Title: SPCPB16A4.07 Uncharacterized protein PB16A4.07 in Schizosaccharomyces pombe

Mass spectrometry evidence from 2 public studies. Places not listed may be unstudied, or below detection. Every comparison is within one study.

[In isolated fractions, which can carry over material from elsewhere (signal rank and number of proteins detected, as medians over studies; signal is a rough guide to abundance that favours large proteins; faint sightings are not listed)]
  cultured cells, culture medium | rank 150 of 2800 (1 study)

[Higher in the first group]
  Schizosaccharomyces pombe whole-cell lysates; phosphate-free medium for 4 h vs before starvation: 2.8x
  Schizosaccharomyces pombe whole-cell lysates; phosphate-free medium for 8 h vs before starvation: 3.7x
  Schizosaccharomyces pombe whole-cell lysates; phosphate-free medium for 12 h vs before starvation: 3.6x
  Schizosaccharomyces pombe whole-cell lysates; phosphate-free medium for 24 h vs before starvation: 3.1x